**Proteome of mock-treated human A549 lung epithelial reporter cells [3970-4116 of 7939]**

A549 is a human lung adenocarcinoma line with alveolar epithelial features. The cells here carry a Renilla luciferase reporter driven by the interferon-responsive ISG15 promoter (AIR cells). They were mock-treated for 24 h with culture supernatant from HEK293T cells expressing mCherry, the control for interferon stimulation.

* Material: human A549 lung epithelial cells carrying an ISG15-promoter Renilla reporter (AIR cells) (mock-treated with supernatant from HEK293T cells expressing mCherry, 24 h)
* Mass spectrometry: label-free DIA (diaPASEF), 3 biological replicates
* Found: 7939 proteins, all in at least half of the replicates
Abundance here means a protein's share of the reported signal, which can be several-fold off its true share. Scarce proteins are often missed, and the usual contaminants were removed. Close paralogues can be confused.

TCF12 (Transcription factor 12): 52 ppm; INA (Alpha-internexin): 52 ppm; KIRREL1 (Kin of IRRE-like protein 1): 52 ppm; SYNRG (Synergin gamma): 52 ppm; PRKCD (Protein kinase C delta type): 52 ppm; MGAT5 (Alpha-1,6-mannosylglycoprotein 6-beta-N-acetylglucosaminyltransferase A): 52 ppm; PDCD4 (Programmed cell death protein 4): 52 ppm; LUC7L2 (Putative RNA-binding protein Luc7-like 2): 52 ppm; FCHO2 (F-BAR domain only protein 2): 52 ppm; MCM3AP (Germinal-center associated nuclear protein): 52 ppm; SPECC1 (Cytospin-B): 52 ppm; MELTF (Melanotransferrin): 52 ppm; NUBPL (Iron-sulfur cluster transfer protein NUBPL): 52 ppm; STOML1 (Stomatin-like protein 1): 52 ppm; CLASP1 (CLIP-associating protein 1): 52 ppm; AARS2 (Alanine--tRNA ligase, mitochondrial): 52 ppm; UHRF1 (E3 ubiquitin-protein ligase UHRF1): 52 ppm; HDHD3 (Haloacid dehalogenase-like hydrolase domain-containing protein 3): 52 ppm; ZNF598 (E3 ubiquitin-protein ligase ZNF598): 52 ppm; DLGAP5 (Disks large-associated protein 5): 52 ppm; TK2 (Thymidine kinase 2, mitochondrial): 52 ppm; LYSMD3 (LysM and putative peptidoglycan-binding domain-containing protein 3): 52 ppm; LLGL1 (Lethal(2) giant larvae protein homolog 1): 52 ppm; NSUN6 (tRNA (cytosine(72)-C(5))-methyltransferase NSUN6): 52 ppm; PDS5B (Sister chromatid cohesion protein PDS5 homolog B): 52 ppm.
ALG2 (Alpha-1,3/1,6-mannosyltransferase ALG2): 51 ppm; NMD3 (60S ribosomal export protein NMD3): 51 ppm; UAP1 (UDP-N-acetylhexosamine pyrophosphorylase): 51 ppm; GNB4 (Guanine nucleotide-binding protein subunit beta-4): 51 ppm; SH2D5 (SH2 domain-containing protein 5): 51 ppm; CYTH2 (Cytohesin-2): 51 ppm; SMAP2 (Stromal membrane-associated protein 2): 51 ppm; MED18 (Mediator of RNA polymerase II transcription subunit 18): 51 ppm; PPHLN1 (Periphilin-1): 51 ppm; WDR55 (WD repeat-containing protein 55): 51 ppm; DOCK10 (Dedicator of cytokinesis protein 10): 51 ppm; ACAD10 (Acyl-CoA dehydrogenase family member 10): 51 ppm; IFT56 (Intraflagellar transport protein 56): 51 ppm; CDK8 (Cyclin-dependent kinase 8): 51 ppm; ERAP1 (Endoplasmic reticulum aminopeptidase 1): 51 ppm; ZYG11B (Protein zyg-11 homolog B): 51 ppm; EML1 (Echinoderm microtubule-associated protein-like 1): 51 ppm; TMEM259 (Membralin): 51 ppm; SHPK (Sedoheptulokinase): 51 ppm; SLX9 (Ribosome biogenesis protein SLX9 homolog): 51 ppm; P3H2 (Prolyl 3-hydroxylase 2): 51 ppm; PRP4K (Serine/threonine-protein kinase PRP4 homolog): 51 ppm; SMARCAD1 (SWI/SNF-related matrix-associated actin-dependent regulator of chromatin subfamily A containing DEAD/H box 1): 51 ppm; TLK2 (Serine/threonine-protein kinase tousled-like 2): 51 ppm; SMG8 (Nonsense-mediated mRNA decay factor SMG8): 51 ppm.
DHX33 (ATP-dependent RNA helicase DHX33): 51 ppm; VPS50 (Syndetin): 51 ppm; ODR4 (Protein odr-4 homolog): 51 ppm; RSAD1 (Radical S-adenosyl methionine domain-containing protein 1, mitochondrial): 51 ppm; LPIN1 (Phosphatidate phosphatase LPIN1): 51 ppm; TTC7A (Tetratricopeptide repeat protein 7A): 51 ppm; CPSF4 (Cleavage and polyadenylation specificity factor subunit 4): 51 ppm; TBC1D10A (TBC1 domain family member 10A): 51 ppm; MSL1 (Male-specific lethal 1 homolog): 51 ppm; ZNF780A (Zinc finger protein 780A): 51 ppm; TIMM22 (Mitochondrial import inner membrane translocase subunit Tim22): 51 ppm; PLCD3 (1-phosphatidylinositol 4,5-bisphosphate phosphodiesterase delta-3): 51 ppm; IRF2BP2 (Interferon regulatory factor 2-binding protein 2): 51 ppm; QNG1 (Queuosine 5'-phosphate N-glycosylase/hydrolase): 51 ppm; SPTLC1 (Serine palmitoyltransferase 1): 51 ppm; FKRP (Ribitol 5-phosphate transferase FKRP): 51 ppm; ROR1 (Inactive tyrosine-protein kinase transmembrane receptor ROR1): 51 ppm; SFT2D3 (Vesicle transport protein SFT2C): 51 ppm; CLASP2 (CLIP-associating protein 2): 51 ppm; NEK2 (Serine/threonine-protein kinase Nek2): 51 ppm; CWF19L1 (CWF19-like protein 1): 51 ppm; EHD3 (EH domain-containing protein 3): 51 ppm; ANKS6 (Ankyrin repeat and SAM domain-containing protein 6): 51 ppm; TRUB1 (Pseudouridylate synthase TRUB1): 51 ppm; ACTR1B (Beta-centractin): 51 ppm.
AGL (Glycogen debranching enzyme): 51 ppm; INTS3 (Integrator complex subunit 3): 51 ppm; BRD4 (Bromodomain-containing protein 4): 51 ppm; PPP3CC (Serine/threonine-protein phosphatase 2B catalytic subunit gamma isoform): 51 ppm; NAGA (Alpha-N-acetylgalactosaminidase): 51 ppm; THOC2 (THO complex subunit 2): 51 ppm; SEC24D (Protein transport protein Sec24D): 51 ppm; MOSPD2 (Motile sperm domain-containing protein 2): 51 ppm; ZWINT (Outer kinetochore KNL1 complex subunit ZWINT): 51 ppm; RBM26 (RNA-binding protein 26): 51 ppm; OSBPL9 (Oxysterol-binding protein-related protein 9): 51 ppm; ITM2B (Integral membrane protein 2B): 51 ppm; URI1 (Unconventional prefoldin RPB5 interactor 1): 51 ppm; DSN1 (Kinetochore-associated protein DSN1 homolog): 51 ppm; NDFIP1 (NEDD4 family-interacting protein 1): 51 ppm; TELO2 (Telomere length regulation protein TEL2 homolog): 51 ppm; AMPD2 (AMP deaminase 2): 51 ppm; TRMT2A (tRNA (uracil-5-)-methyltransferase homolog A): 51 ppm; ALKBH5 (RNA demethylase ALKBH5): 51 ppm; NOMO2 (BOS complex subunit NOMO2): 51 ppm; DPH5 (Diphthine methyl ester synthase): 51 ppm; WDR73 (Integrator complex assembly factor WDR73): 50 ppm; CEP41 (Centrosomal protein of 41 kDa): 50 ppm; SIPA1 (Signal-induced proliferation-associated protein 1): 50 ppm; FNDC3B (Fibronectin type III domain-containing protein 3B): 50 ppm.
MMS19 (MMS19 nucleotide excision repair protein homolog): 50 ppm; IFT74 (Intraflagellar transport protein 74 homolog): 50 ppm; HACD2 (Very-long-chain (3R)-3-hydroxyacyl-CoA dehydratase 2): 50 ppm; ERLIN2 (Erlin-2): 50 ppm; CNOT10 (CCR4-NOT transcription complex subunit 10): 50 ppm; ARL14EP (ARL14 effector protein): 50 ppm; PARD3 (Partitioning defective 3 homolog): 50 ppm; CDK5RAP1 (Mitochondrial tRNA methylthiotransferase CDK5RAP1): 50 ppm; C5orf22 (UPF0489 protein C5orf22): 50 ppm; BSCL2 (Seipin): 50 ppm; CD70 (CD70 antigen): 50 ppm; SIPA1L3 (Signal-induced proliferation-associated 1-like protein 3): 50 ppm; CDKN1B (Cyclin-dependent kinase inhibitor 1B): 50 ppm; RAPH1 (Ras-associated and pleckstrin homology domains-containing protein 1): 50 ppm; RAI1 (Retinoic acid-induced protein 1): 50 ppm; SUCLG1 (Succinate--CoA ligase [ADP/GDP-forming] subunit alpha, mitochondrial): 50 ppm; PHLDA3 (Pleckstrin homology-like domain family A member 3): 50 ppm; ALG13 (UDP-N-acetylglucosamine transferase subunit ALG13): 50 ppm; METTL15 (12S rRNA N(4)-cytidine methyltransferase METTL15): 50 ppm; PRIM1 (DNA primase small subunit): 50 ppm; TOM1 (Target of Myb1 membrane trafficking protein): 50 ppm; SHCBP1 (SHC SH2 domain-binding protein 1): 50 ppm; RIOK2 (Serine/threonine-protein kinase RIO2): 50 ppm; UBR5 (E3 ubiquitin-protein ligase UBR5): 50 ppm; BUD13 (BUD13 homolog): 50 ppm.
KLHL42 (Kelch-like protein 42): 50 ppm; NEMP1 (Nuclear envelope integral membrane protein 1): 50 ppm; RHOF (Rho-related GTP-binding protein RhoF): 50 ppm; GPR89A (Golgi pH regulator A): 50 ppm; ZNF638 (Zinc finger protein 638): 50 ppm; PKP2 (Plakophilin-2): 50 ppm; ANAPC5 (Anaphase-promoting complex subunit 5): 50 ppm; RUSC1 (AP-4 complex accessory subunit RUSC1): 50 ppm; PDPR (Pyruvate dehydrogenase phosphatase regulatory subunit, mitochondrial): 50 ppm; OSBPL3 (Oxysterol-binding protein-related protein 3): 50 ppm; WAC (WW domain-containing adapter protein with coiled-coil): 50 ppm; DHRS13 (Dehydrogenase/reductase SDR family member 13): 50 ppm; TRMT1 (tRNA (guanine(26)-N(2))-dimethyltransferase): 50 ppm; TNPO3 (Transportin-3): 50 ppm; AGAP1 (Arf-GAP with GTPase, ANK repeat and PH domain-containing protein 1): 50 ppm; RWDD1 (RWD domain-containing protein 1): 50 ppm; RASSF3 (Ras association domain-containing protein 3): 50 ppm; BMPR1A (Bone morphogenetic protein receptor type-1A): 50 ppm; TDP2 (Tyrosyl-DNA phosphodiesterase 2): 50 ppm; PAPOLA (Poly(A) polymerase alpha): 50 ppm; ABHD10 (Palmitoyl-protein thioesterase ABHD10, mitochondrial): 50 ppm; CD2AP (CD2-associated protein): 50 ppm.